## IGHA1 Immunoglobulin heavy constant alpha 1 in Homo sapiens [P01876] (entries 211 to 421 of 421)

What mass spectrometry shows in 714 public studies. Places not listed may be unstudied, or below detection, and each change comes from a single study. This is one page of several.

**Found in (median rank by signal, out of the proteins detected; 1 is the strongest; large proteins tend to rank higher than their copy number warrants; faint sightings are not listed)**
exocrine pancreas | rank 890 of 6700 (1 study)
bone marrow plasma cells | rank 680 of 3900 (1 study)
frontal cortex | rank 700 of 3900 (4 studies, 550 to 890)
medulla oblongata | rank 610 of 2900 (1 study)
vestibular schwannoma | rank 260 of 530 (1 study)
hippocampus | rank 750 of 4100 (4 studies, 360 to 1300)
epidermis | rank 470 of 1600 (2 studies, 260 to 680)
naive T cells | rank 870 of 5400 (1 study)
pancreatic islets | rank 860 of 5200 (2 studies, 290 to 1400)
cerebellum | rank 770 of 3700 (4 studies, 180 to 1200)
endometrium | rank 800 of 4000 (1 study)
chorionic villi | rank 450 of 1100 (2 studies, 140 to 750)
brain capillary | rank 260 of 390 (1 study)
leukocytes | rank 420 of 880 (1 study)
occipital cortex | rank 870 of 3800 (1 study)
amygdala | rank 600 of 1700 (1 study)
parietal cortex | rank 880 of 3700 (1 study)
white matter | rank 810 of 3100 (4 studies, 450 to 860)
cerebral cortex | rank 1100 of 5500 (5 studies, 880 to 1500)
prefrontal cortex | rank 1100 of 5100 (2 studies, 310 to 2000)
CA1 region of hippocampus | rank 1200 of 5300 (1 study)
Purkinje cells | rank 990 of 3400 (1 study)
entorhinal cortex | rank 1200 of 4800 (1 study)
sperm | rank 960 of 3100 (4 studies, 440 to 3200)
retina | rank 1100 of 4100 (2 studies, 850 to 1400)
platelets | rank 910 of 2600 (4 studies, 110 to 1200)
memory T cells | rank 1300 of 5500 (1 study)
premotor cortex | rank 1100 of 3700 (1 study)
skin dermal-epidermal junction | rank 620 of 920 (1 study)
intermediate monocytes | rank 1400 of 4100 (1 study)
neutrophils | rank 1200 of 3100 (2 studies, 1200 to 1300)
sensorimotor cortex | rank 1300 of 3200 (1 study)
blood neutrophils | rank 1500 of 3900 (8 studies, middle half 1100 to 1700)
middle temporal gyrus | rank 1500 of 3200 (1 study)
temporal cortex | rank 2000 of 5300 (1 study)
hepatocytes | rank 2000 of 4100 (5 studies, 1700 to 2300)
jejunal enterocytes | rank 2500 of 6200 (1 study)
peripheral blood AML blasts | rank 2400 of 5500 (1 study)
skin mast cells | rank 1700 of 2900 (1 study)
peripheral blood leukemia cells | rank 2500 of 5600 (2 studies, 2400 to 2600)
AML blasts | rank 2400 of 5000 (1 study)
primary hepatocytes | rank 2700 of 5400 (2 studies, 2100 to 3200)
adipose tissue mast cells | rank 2000 of 3000 (1 study)
T cells | rank 3000 of 5100 (1 study)
acute myeloid leukemia cells | rank 3000 of 4300 (1 study)
dentate gyrus | rank 3200 of 4900 (1 study)
skin tumor | rank 3900 of 6500 (1 study)
CD4+CCR6+ T cells | rank 3400 of 5000 (1 study)
mobilized peripheral blood CD34+ cells | rank 5100 of 8300 (1 study)

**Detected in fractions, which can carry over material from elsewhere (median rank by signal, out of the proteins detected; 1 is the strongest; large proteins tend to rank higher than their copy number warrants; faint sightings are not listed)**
saliva, extracellular vesicles | rank 3 of 660 (3 studies, 2 to 7)
bronchoalveolar lavage fluid, depleted of abundant proteins | rank 8 of 1200 (2 studies, 2 to 15)
blood serum, polymeric IgA1 fraction | rank 2 of 36 (1 study)
breast milk, milk serum | rank 5 of 200 (1 study)
blood serum, extracellular vesicles | rank 10 of 580 (2 studies, 10 to 11)
bone marrow, extracellular vesicles | rank 14 of 950 (1 study)
blood serum, extracellular vesicles (Homo sapiens with Mycobacterium tuberculosis) | rank 9 of 390 (1 study)
breast adipose tissue, extracellular vesicles | rank 22 of 2300 (1 study)
platelet-rich fibrin bioink secretome, secretome | rank 6 of 130 (1 study)
blood serum, monomeric IgA1 fraction | rank 3 of 33 (1 study)
blood plasma, perchloric acid-soluble fraction | rank 14 of 660 (1 study)
ascites, soluble fraction | rank 11 of 380 (1 study)
plasma cells, cell surface | rank 35 of 3500 (1 study)
wastewater, soluble fraction (Homo sapiens with Sus scrofa with Gallus gallus with Bos taurus with Rattus norvegicus with Mus musculus) | rank 15 of 620 (1 study)
cerebrospinal fluid, extracellular vesicles | rank 22 of 1300 (1 study)
blood serum, pH 3 aqueous phase fraction | rank 7 of 130 (1 study)
endometrial tumor, extracellular vesicles | rank 19 of 900 (1 study)
ascites, extracellular vesicles | rank 26 of 1600 (2 studies, 25 to 26)
blood plasma, extracellular vesicles | rank 18 of 730 (14 studies, middle half 14 to 26)
blood serum, pH 7 aqueous phase fraction | rank 11 of 170 (1 study)
feces, insoluble pellet (microbial community with Homo sapiens) | rank 7 of 67 (1 study)
urine, extracellular vesicles | rank 29 of 1100 (11 studies, middle half 11 to 50)
blood serum, IgA1 immune complex fraction | rank 6 of 45 (1 study)
milk, extracellular vesicles | rank 11 of 140 (1 study)
blood serum, pH 3 detergent phase fraction | rank 11 of 140 (1 study)
leukocyte- and platelet-rich fibrin, culture medium | rank 30 of 900 (1 study)
kidney machine perfusate, depleted of abundant proteins | rank 25 of 600 (1 study)
amniotic fluid, extracellular vesicles | rank 63 of 3400 (3 studies, 50 to 460)
blood serum, pH 7 detergent phase fraction | rank 17 of 170 (1 study)
blood plasma, extracellular vesicles (Homo sapiens with Mycobacterium tuberculosis) | rank 19 of 140 (1 study)
seminal plasma, extracellular vesicles | rank 43 of 720 (1 study)
platelets, secretome | rank 73 of 1900 (1 study)
aqueous humor, depleted of abundant proteins | rank 39 of 530 (1 study)
blood plasma, extracellular vesicles (Homo sapiens with Leishmania infantum) | rank 30 of 300 (1 study)
cerebrospinal fluid, bead-enriched fraction | rank 53 of 880 (1 study)
aorta, anion exchange late peak | rank 64 of 1200 (1 study)
skin, cellular extract | rank 72 of 1500 (1 study)
blood serum, pH 11 aqueous phase fraction | rank 25 of 180 (1 study)
lung, soluble fraction | rank 90 of 2300 (1 study)
pericardial fluid, depleted of abundant proteins | rank 37 of 380 (1 study)
blood plasma, depleted of abundant proteins | rank 48 of 570 (32 studies, middle half 32 to 79)
atherosclerotic plaque, culture medium | rank 46 of 470 (1 study)
aorta, whole extract | rank 77 of 1200 (1 study)
blood serum, pH 11 detergent phase fraction | rank 28 of 160 (1 study)
hemodialysis filter membrane eluate, eluate | rank 73 of 1000 (1 study)
aorta, anion exchange early peak | rank 78 of 1200 (1 study)
dermis, salt-extractable matrix | rank 58 of 640 (1 study)
aorta, heparin cation exchange peak | rank 100 of 1900 (1 study)
dental calculus, insoluble fraction (microbial community with Homo sapiens) | rank 43 of 290 (1 study)
blood serum, depleted of abundant proteins | rank 52 of 430 (12 studies, middle half 32 to 80)
salivary pellicle, pellicle | rank 56 of 450 (1 study)
gastric mucus, mucus | rank 87 of 970 (1 study)
salivary pellicle, 3-min pellicle | rank 53 of 350 (1 study)
fibroblasts, culture medium | rank 120 of 1300 (1 study)
blood plasma, bead-enriched proteins | rank 51 of 240 (1 study)
lung, extracellular vesicles | rank 140 of 1800 (1 study)
palmar fascia, decellularized extracellular matrix | rank 69 of 430 (1 study)
liver, RIPA-soluble fraction | rank 170 of 2200 (1 study)
stomach, ultrafiltrate fraction (<10 kDa) | rank 72 of 410 (1 study)
blood plasma, HDL | rank 50 of 200 (1 study)
aortic valve, core matrisome extract | rank 99 of 740 (1 study)
lung, insoluble fraction | rank 140 of 1400 (1 study)
ascites, depleted of abundant proteins | rank 80 of 420 (1 study)
glomerulus, extracellular matrix-enriched fraction | rank 140 of 1100 (1 study)
musculoskeletal amyloidoma, Congo red-positive regions | rank 68 of 260 (1 study)
breast, extracellular matrix | rank 100 of 540 (1 study)
stomach, ultrafiltrate below 10 kDa | rank 190 of 1700 (1 study)
carotid atherosclerotic plaque, extracellular vesicles | rank 150 of 980 (2 studies, 100 to 200)
placenta, culture medium | rank 110 of 490 (1 study)
stromal vascular fraction, extracellular vesicles | rank 100 of 390 (1 study)
liver, mitochondria | rank 120 of 480 (1 study)
white matter, extracellular vesicles | rank 320 of 3500 (1 study)
liver, S9 fraction | rank 170 of 850 (1 study)
omentum, extracellular matrix | rank 160 of 730 (1 study)
Brodmann area 39 cortex, sarkosyl-insoluble fraction | rank 200 of 1200 (1 study)
frontal cortex, high-speed pellet | rank 200 of 1100 (1 study)
angular gyrus, sarkosyl-insoluble fraction | rank 570 of 7500 (1 study)
liver, RIPA-insoluble fraction | rank 270 of 1600 (1 study)
liver, microsomes | rank 430 of 3800 (1 study)
adipocytes, extracellular vesicles | rank 220 of 920 (1 study)
retina, lysis buffer extract | rank 480 of 4400 (1 study)
aortic valve, extracellular vesicles | rank 230 of 900 (1 study)
skin, soluble ECM extract | rank 200 of 700 (1 study)
angular gyrus, Sarkosyl-soluble fraction | rank 490 of 4000 (1 study)
cingulate gyrus, sarkosyl-insoluble fraction | rank 270 of 1100 (1 study)
liver, low-speed pellet | rank 560 of 3600 (1 study)
substantia nigra, neuromelanin granules | rank 420 of 1800 (1 study)
kidney tubulointerstitium, extracellular matrix-enriched fraction | rank 390 of 1500 (1 study)
spinal cord, synaptoneurosomes | rank 750 of 5500 (1 study)
skin, amyloid fibril extract | rank 540 of 1900 (1 study)
retina, RIPA buffer extract | rank 920 of 4600 (1 study)
metastatic melanoma tissue, extracellular vesicles | rank 1700 of 6000 (1 study)

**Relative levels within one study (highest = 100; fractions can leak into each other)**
white adipose tissue 100, stromal vascular fraction 22
fractions of blood plasma: whole 100, extracellular vesicles 65, depleted of abundant proteins 14
gastric tumor stroma 100, gastric tumor tissue immune cells 28, gastric tumor tissue 18
blood plasma 100, dermal interstitial fluid 32, red blood cells 1
proximal colon 100, distal colon 90, terminal ileum 22

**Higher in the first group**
extracellular vesicles isolated from human amniotic fluid | term vs second trimester gestation | 3x (n=6)
ascending colon biopsies from pediatric patients | ulcerative colitis affected area vs control | 1.9x (n=30)
blood plasma of children, depleted of 12 abundant proteins | bacterial infection vs viral infection | 2.6x (n=38)
blood plasma from adult human patients with a rare dermatological genetic disease vs blood plasma from adult human control patients | rare dermatological genetic disease patients vs control patients | 2.7x (n=5)
serum from infants in a mother-infant cohort | 12 months of age vs 3 months of age | 2x (n=22)
esophageal epithelial biopsies from adults | eosinophilic esophagitis vs healthy control | 1.7x (n=10)
laser-microdissected epithelial cells from human fallopian tube lesions and high-grade serous carcinoma | STIL vs FOXJ1-negative epithelium | 1.7x (n=8)
ileal biopsies from patients with Crohn's disease | ulcer edge vs paired non-involved tissue | 1.6x (n=8)
infrarenal abdominal aorta tissue from human adults | aneurysm tissue without thrombus vs control aorta | 4.8x (n=5)
laser-microdissected inner epidermis (excluding stratum corneum) of human skin biopsies | lesional psoriasis skin vs healthy control skin | 3.2x (n=8)
formalin-fixed paraffin-embedded kidney explant tissue from humans | diabetic kidney disease vs non-diseased kidney | 3.1x (n=5)
lung tissue biopsies from adult patients | idiopathic pulmonary fibrosis vs control | 2.2x (n=11)
insoluble ECM fraction of human lung tissue | idiopathic pulmonary fibrosis vs non-ILD control | 3.2x (n=5)
soluble protein fraction of human lung tissue | idiopathic pulmonary fibrosis vs non-ILD control | 5.7x (n=5)
conditioned medium of term human placental explants | SiO2 nanoparticles (25 µg/mL, 48 h) vs untreated | 1.8x (n=4)
hemoglobin-depleted erythrocyte ghosts from human donor blood | blood frozen at -80 °C for 21 days vs fresh, ghosts | 17x (n=3)
erythrocyte membrane vesicles extruded from ghosts of human donor erythrocytes | blood frozen at -80 °C for 21 days vs fresh, extruded vesicles | 4.6x (n=3)
stimulated whole saliva pooled from healthy adult volunteers | pasteurization (65 C, 30 min) vs non-processed | 3x (n=3)
gastrocnemius muscle biopsies from humans | SORD neuropathy vs healthy controls | 3.4x (n=3)
sputum of adults and adolescents | primary ciliary dyskinesia vs cystic fibrosis before therapy | 2.2x (n=29)
sputum of adults and adolescents | primary ciliary dyskinesia vs cystic fibrosis on elexacaftor/tezacaftor/ivacaftor therapy | 1.8x (n=29)
post-mortem middle temporal lobe grey matter from human donors | early-onset Alzheimer's disease vs age-matched cognitively unimpaired younger controls | 2.3x (n=11)
post-mortem middle temporal lobe grey matter from human donors | late-onset Alzheimer's disease vs age-matched cognitively unimpaired older controls | 1.7x (n=31)
tumour interstitial fluid from human skin tumour biopsies | squamous cell carcinoma vs basal cell carcinoma | 3x (n=7)
urine of adult people | CKD stage 3 vs healthy controls | 8.1x (n=6)
urine of adult people | CKD stage 5 vs healthy controls | 6.8x (n=6)
tissue-engineered human veins | reconditioning with whole blood vs decellularized | 5.1x (n=15)
laser-microdissected formalin-fixed post-mortem human brain tissue | MS chronic inactive lesion vs control white matter | 6.7x (n=3)

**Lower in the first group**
large extracellular vesicles isolated from blood plasma of healthy adults | 7 days storage vs immediate processing, citrate tube | 6.4x (n=3)
serum from human adults depleted of abundant proteins | 4 months after COVID-19 vs acute phase | 1.8x (n=16)
human blood serum | multiple myeloma vs healthy control | 3.2x (n=5)
extracellular vesicles isolated from the interstitium of human colon tissue | colon tumour vs non-tumour mucosa | 1.8x (n=10)
colon tissue of patients with metastatic colorectal cancer | primary colorectal carcinoma vs normal adjacent mucosa | 4.9x (n=4)
colon tissue from colorectal cancer patients | colorectal cancer tumor vs adjacent normal tissue | 1.6x (n=45)
colorectal carcinoma tissue vs colorectal adenoma tissue | colorectal cancer vs adenoma | 1.8x (n=30)
colorectal adenocarcinoma tissue of colorectal cancer patients vs colonic mucosa of colorectal cancer patients | colorectal adenocarcinoma vs matched benign colonic mucosa | 1.9x (n=15)
liver tissue from patients with hepatocellular carcinoma | hepatocellular carcinoma tumor vs adjacent non-tumor tissue | 1.6x (n=124)
surgically resected lung tissue from lung adenocarcinoma patients | lung adenocarcinoma vs matched adjacent normal lung | 2.7x (n=22)
WHO grade I meningioma tumour tissue from patients | formalin-fixed paraffin-embedded vs fresh frozen preservation | 1.9x (n=8)
skin biopsies of human volunteers and psoriasis patients | psoriatic lesional skin vs healthy skin | 1.7x (n=5)
skin biopsies of human volunteers and psoriasis patients | lesional vs normally looking skin of psoriasis patients | 1.8x (n=5)

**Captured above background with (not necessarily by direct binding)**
pooled human plasma affinity-enriched on Strep-Tactin resin with a tagged bait | streptolysin O pull-down vs GFP pull-down | 9.7x (n=3, technical repeats)
pooled human plasma affinity-enriched on Strep-Tactin resin with a tagged bait | streptolysin O pull-down vs GFP pull-down, 10% plasma | 3.7x (n=3, technical repeats)
pooled human plasma affinity-enriched on Strep-Tactin resin with a tagged bait | streptolysin O pull-down vs GFP pull-down, 50% plasma | 8.8x (n=3, technical repeats)
pooled human plasma affinity-enriched on Strep-Tactin resin with a tagged bait | streptolysin O pull-down vs GFP pull-down, undiluted plasma | 8.1x (n=3, technical repeats)
Strep-Tactin pull-downs from pooled human blood plasma | streptolysin O pull-down vs GFP alone, undiluted plasma | 9.3x (n=3, technical repeats)
Strep-Tactin pull-downs from pooled human blood plasma | C5a peptidase pull-down vs GFP alone, undiluted plasma | 7.1x (n=3, technical repeats)
Strep-Tactin pull-downs from pooled human blood plasma | streptolysin O pull-down vs GFP alone, plasma diluted to 50% | 7x (n=3, technical repeats)
Strep-Tactin pull-downs from pooled human blood plasma | C5a peptidase pull-down vs GFP alone, plasma diluted to 50% | 6.5x (n=3, technical repeats)

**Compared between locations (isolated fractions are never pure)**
Homo sapiens ascites | EV-rich SEC fraction vs bulk protein SEC fraction | 6.9x lower (n=12)
Homo sapiens blood plasma | extracellular vesicles vs neat plasma | 2.4x higher (n=2, technical repeats)
Homo sapiens blood serum | IgA1 immune complex fraction vs monomeric IgA1 fraction | 2.2x lower (n=11)
Homo sapiens | artery vs adjacent parenchyma, non-demented control | 3.2x higher (n=4)
Homo sapiens extracellular vesicles | cerebrospinal fluid vs blood plasma, medulloblastoma patients | 3.6x lower (n=3)
Homo sapiens | dermal interstitial fluid vs blood plasma | 2.5x lower (n=5)
Homo sapiens | tumor cell regions vs cancer-associated fibroblast regions | 5.6x lower (n=3)
FFPE IDH-wild-type glioblastoma tissue sections | yellow vs red HAVOC partition | 1.8x higher (n=3)
Homo sapiens | hepatic stellate cells vs hepatocytes | quantified only in Hepatocytes (n=3)
Homo sapiens | liver sinusoidal endothelial cells vs hepatocytes | quantified only in Hepatocytes (n=3)
Homo sapiens | stroma vs tumor epithelium | 6.4x higher (n=15)
Homo sapiens prefrontal cortex | large EVs vs small EVs, both from non-demented controls | 2.1x lower (n=3, technical repeats)
Homo sapiens | red blood cells vs dermal interstitial fluid | 160x lower (n=5)
Homo sapiens | skull vs pelvis | 2.1x higher (n=15)
Homo sapiens | tumor cell compartment vs stroma compartment, primary tumor | 6.1x lower (n=12)
Homo sapiens | whole adipose tissue vs stromal vascular fraction | 4.8x higher (n=7)